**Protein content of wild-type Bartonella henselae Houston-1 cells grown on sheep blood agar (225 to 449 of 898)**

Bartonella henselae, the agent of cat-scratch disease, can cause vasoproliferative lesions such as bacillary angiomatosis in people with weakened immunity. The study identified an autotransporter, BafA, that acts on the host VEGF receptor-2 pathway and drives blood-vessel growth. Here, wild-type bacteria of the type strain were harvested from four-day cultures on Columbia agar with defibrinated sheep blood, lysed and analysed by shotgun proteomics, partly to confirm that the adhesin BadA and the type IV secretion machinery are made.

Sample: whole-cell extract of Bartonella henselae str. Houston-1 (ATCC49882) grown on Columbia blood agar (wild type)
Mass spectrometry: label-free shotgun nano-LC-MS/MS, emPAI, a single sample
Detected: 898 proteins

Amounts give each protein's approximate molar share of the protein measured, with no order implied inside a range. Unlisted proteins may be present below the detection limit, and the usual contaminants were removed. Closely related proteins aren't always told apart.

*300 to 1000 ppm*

| gene | name |
| --- | --- |
| accB | acetyl-CoA carboxylase, biotin carboxyl carrier protein |
| accD | Acetyl-coenzyme A carboxylase carboxyl transferase subunit beta |
| acpP2 | Acyl carrier protein |
| adk | Adenylate kinase |
| alaS | Alanine--tRNA ligase |
| aldA | Aldehyde dehydrogenase |
| argB | Acetylglutamate kinase |
| aspS | Aspartate--tRNA(Asp/Asn) ligase |
| atpB | ATP synthase subunit a |
| BH00010 | Putative pyruvate, phosphate dikinase regulatory protein |
| BH00630 | Peptidoglycan-binding protein LysM |
| BH00960 | TIGR02300 family protein |
| BH01100 | GcrA cell cycle regulator |
| BH01480 | HTH cro/C1-type domain-containing protein |
| BH01740 | peptidoglycan-binding protein |
| BH01770 | Outer membrane lipoprotein |
| BH01830 | GP-PDE domain-containing protein |
| BH02210 | transcriptional regulator |
| BH02310 | Nucleoid-associated protein BH02310 |
| BH02390 | Peptide ABC transporter, permease protein |
| BH02400 | ABC transporter, ATP-binding protein |
| BH02430 | periplasmic phosphate binding protein |
| BH02520 | Peptidase M20 dimerisation domain-containing protein |
| BH02620 | Methyltransferase |
| BH02650 | Inositol monophosphatase |
| BH02680 | DUF2093 domain-containing protein |
| BH02920 | Hypothetical prophage protein |
| BH03510 | DNA-binding protein |
| BH04100 | ATP synthase protein I |
| BH04240 | Threonylcarbamoyl-AMP synthase |
| BH04560 | Thioredoxin domain-containing protein |
| BH04780 | two-component response regulator |
| BH04920 | Phage related protein |
| BH05150 | CAF17 C-terminal domain-containing protein |
| BH05230 | Oxidoreductase |
| BH05420 | Peptidylprolyl isomerase |
| BH05640 | Sec translocon accessory complex subunit YajC |
| BH05690 | protein-export membrane protein |
| BH06200 | Endoribonuclease L-PSP/chorismate mutase-like domain-containing protein |
| BH06340 | Amino-acid ABC transporter |
| BH06740 | Hypothetical genomic island protein |
| BH06930 | Hypothetical genomic island protein |
| BH07070 | Hypothetical genomic island protein |
| BH07170 | Hypothetical genomic island protein |
| BH07190 | Hypothetical genomic island protein |
| BH07650 | HTH merR-type domain-containing protein |
| BH07960 | Hypothetical genomic island protein |
| BH08070 | outer membrane protein |
| BH08310 | DUF192 domain-containing protein |
| BH08490 | Uncharacterized protein |
| BH08620 | SUF system FeS cluster assembly SufBD core domain-containing protein |
| BH08640 | ABC transporter subunit |
| BH08660 | Xaa-Pro dipeptidyl-peptidase-like domain-containing protein |
| BH08800 | Metallo-beta-lactamase domain-containing protein |
| BH09650 | Uncharacterized protein |
| BH09750 | BolA family protein |
| BH09990 | SPOR domain-containing protein |
| BH11040 | Stringent starvation protein B |
| BH11420 | HTH cro/C1-type domain-containing protein |
| BH11550 | Mechanosensitive ion channel MscS domain-containing protein |
| BH11730 | Lectin-like protein BA14k |
| BH11790 | Accessory factor UbiK family protein |
| BH11870 | L,D-TPase catalytic domain-containing protein |
| BH11940 | regulatory protein |
| BH11960 | N-terminal double-transmembrane domain-containing protein |
| BH12070 | DUF1134 domain-containing protein |
| BH12090 | degT /dnrJ /eryC1 /strS family protein |
| BH12100 | Oxidoreductase |
| BH12140 | ABC transporter, ATP-binding protein |
| BH12500 | porin |
| BH13230 | Hydrolase, haloacid dehalogenase-like family |
| BH13480 | UspA domain-containing protein |
| BH13490 | Scaffold protein Nfu/NifU N-terminal domain-containing protein |
| BH14010 | expressed protein |
| BH14040 | Phage protein |
| BH14130 | dTTP/UTP pyrophosphatase |
| BH14180 | Disulfide bond formation protein B |
| BH14880 | Thioesterase domain-containing protein |
| BH15140 | UPF0335 protein BH15140 |
| BH15290 | Transport protein transmembrane |
| BH15480 | Outer membrane efflux protein |
| BH15870 | DnaJ related protein |
| BH16060 | Uncharacterized protein |
| BH16120 | EVE domain-containing protein |
| BH16590 | outer membrane lipoprotein omp19 |
| bolA | transcriptional regulator BolA |
| carB | carbamoyl-phosphate synthase large chain |
| clpX | ATP-dependent Clp protease ATP-binding subunit ClpX |
| cobS | cobalamin biosynthesis protein CobS |
| cynT | Carbonic anhydrase |
| cyoA | Ubiquinol oxidase subunit 2 |
| cyoB | cytochrome o ubiquinol oxidase subunit I |
| dapB | 4-hydroxy-tetrahydrodipicolinate reductase |
| ddlB | D-alanine--D-alanine ligase |
| divK | Response regulator |
| dnaA | Chromosomal replication initiator protein DnaA |
| dnaB | Replicative DNA helicase |
| dnaJ | Chaperone protein DnaJ |
| etfA | Electron transfer flavoprotein alpha-subunit |
| etfB | electron transfer flavoprotein beta-subunit |
| ettA | ABC transporter, ATP-binding protein |
| fabF2 | 3-oxoacyl-[acyl-carrier-protein ] synthase |
| fabH | Beta-ketoacyl-[acyl-carrier-protein] synthase III |
| fabI1 | Enoyl-[acyl-carrier-protein] reductase |
| fdhE | Formate dehydrogenase accessory protein FdhE |
| folA | dihydrofolate reductase |
| fpr | ferredoxin-NADP reductase |
| ftsE | cell division protein FtsE |
| ftsY | Signal recognition particle receptor FtsY |
| ftsZ | cell division protein FtsZ |
| galU | UTP--glucose-1-phosphate uridylyltransferase |
| gatB | Aspartyl/glutamyl-tRNA(Asn/Gln) amidotransferase subunit B |
| gatC | Aspartyl/glutamyl-tRNA(Asn/Gln) amidotransferase subunit C |
| gcvH | Glycine cleavage system H protein |
| glmS | Glutamine--fructose-6-phosphate aminotransferase [isomerizing] |
| glnA2 | Glutamine synthetase |
| glnB | nitrogen regulatory protein P-II |
| glpX | fructose-1,6-bisphosphatase |
| gltL | Glutamate /aspartate transport ATP-binding protein |
| gltX2 | Glutamate--tRNA ligase 2 |
| glyQ | Glycine--tRNA ligase alpha subunit |
| glyS | Glycine--tRNA ligase beta subunit |
| gpmA | 2,3-bisphosphoglycerate-dependent phosphoglycerate mutase |
| gshB | glutathione synthetase |
| gyrA | DNA gyrase subunit A |
| gyrB | DNA gyrase subunit B |
| hbpA | porin |
| hflC | Protein HflC |
| hflK | Protease subunit HflK |
| hisS | Histidine--tRNA ligase |
| hslV | ATP-dependent protease subunit HslV |
| htrA2 | serine protease |
| htrA3 | serine protease |
| ihfA | Integration host factor subunit alpha |
| ileS | Isoleucine--tRNA ligase |
| ilvD | Dihydroxy-acid dehydratase |
| infB | Translation initiation factor IF-2 |
| infC | Translation initiation factor IF-3 |
| kdsA | 2-dehydro-3-deoxyphosphooctonate aldolase |
| korB | korB protein |
| leuS | Leucine--tRNA ligase |
| livF | high-affinity branched-chain amino acid transport, ATP-binding protein |
| livG | high-affinity branched-chain amino acid transport, ATP-binding protein |
| lon1 | Lon protease |
| lysA | diaminopimelate decarboxylase |
| macB | Macrolide export ATP-binding/permease protein MacB |
| map | Methionine aminopeptidase |
| metK | S-adenosylmethionine synthetase |
| metM | Homoserine dehydrogenase |
| metS | methionine--tRNA ligase |
| mopB | 10 kDa chaperonin |
| murA | UDP-N-acetylglucosamine 1-carboxyvinyltransferase |
| murE | UDP-N-acetylmuramoyl-L-alanyl-D-glutamate--2,6-diaminopimelate ligase |
| mutL | DNA mismatch repair protein MutL |
| nadK | NAD kinase |
| nhaA | Na(+)/H(+) antiporter NhaA |
| nifS1 | cysteine desulfurase |
| ntrX | nitrogen regulation protein |
| nuoD | NADH-quinone oxidoreductase subunit D |
| parC | DNA topoisomerase 4 subunit A |
| pcm2 | protein-L-isoaspartate(D-aspartate) O-methyltransferase |
| pemK | mRNA interferase |
| pheT | Phenylalanine--tRNA ligase beta subunit |
| pmbA | pmbA protein, maturation of antibiotic MccB17 |
| ppiD | Peptidyl-prolyl cis-trans isomerase protein |
| proA | Gamma-glutamyl phosphate reductase |
| pstB | Phosphate import ATP-binding protein PstB |
| ptrB | protease II |
| purA | Adenylosuccinate synthetase |
| purD | phosphoribosylamine--glycine ligase |
| purF | amidophosphoribosyltransferase |
| purH | Bifunctional purine biosynthesis protein PurH |
| purK | N5-carboxyaminoimidazole ribonucleotide synthase |
| purN | Phosphoribosylglycinamide formyltransferase |
| purS | Phosphoribosylformylglycinamidine synthase subunit PurS |
| pyrB | Aspartate carbamoyltransferase catalytic subunit |
| pyrF | orotidine 5'-phosphate decarboxylase |
| pyrG | CTP synthase |
| ribA | 3,4-dihydroxy-2-butanone 4-phosphate synthase |
| ribE | riboflavin synthase alpha chain |
| rimP | Ribosome maturation factor RimP |
| rlmH | Ribosomal RNA large subunit methyltransferase H |
| rne | Ribonuclease E |
| rplA | Large ribosomal subunit protein uL1 |
| rplB | Large ribosomal subunit protein uL2 |
| rplD | Large ribosomal subunit protein uL4 |
| rplI | Large ribosomal subunit protein bL9 |
| rplK | Large ribosomal subunit protein uL11 |
| rplO | Large ribosomal subunit protein uL15 |
| rplP | Large ribosomal subunit protein uL16 |
| rplQ | Large ribosomal subunit protein bL17 |
| rplU | Large ribosomal subunit protein bL21 |
| rpmB | Large ribosomal subunit protein bL28 |
| rpmD | Large ribosomal subunit protein uL30 |
| rpoD | RNA polymerase sigma factor RpoD |
| rpsA | 30S ribosomal protein S1 |
| rpsC | Small ribosomal subunit protein uS3 |
| rpsE | Small ribosomal subunit protein uS5 |
| rpsF | Small ribosomal subunit protein bS6 |
| rpsJ | Small ribosomal subunit protein uS10 |
| rpsK | Small ribosomal subunit protein uS11 |
| rpsO | Small ribosomal subunit protein uS15 |
| ruvB | Holliday junction branch migration complex subunit RuvB |
| ruvC | Crossover junction endodeoxyribonuclease RuvC |
| sdhB | Succinate dehydrogenase iron-sulfur subunit |
| secB | Protein-export protein SecB |
| secD | Protein translocase subunit SecD |
| secY | protein translocase subunit SecY |
| sohB | Protease SohB |
| sucB | Dihydrolipoyllysine-residue succinyltransferase component of 2-oxoglutarate dehydrogenase complex |
| sun1 | Sun protein (Fmu protein) |
| thiD2 | phosphomethylpyrimidine kinase |
| thrS | Threonine--tRNA ligase |
| tolB | Tol-Pal system protein TolB |
| topA | DNA topoisomerase 1 |
| trpS | tryptophan--tRNA ligase |
| typA | GTP-binding protein TypA |
| tyrA | Chorismate mutase protein |
| tyrC | Prephenate dehydrogenase / cyclohexadienyl dehydrogenase |
| valS | Valine--tRNA ligase |
| vceA | Multidrug resistance protein VceA |
| xthA1 | exodeoxyribonuclease III |
| ybeJ | amino-acid ABC transporter binding protein |
| yfeA | iron transport protein YfeA |
| yidC | Membrane protein insertase YidC |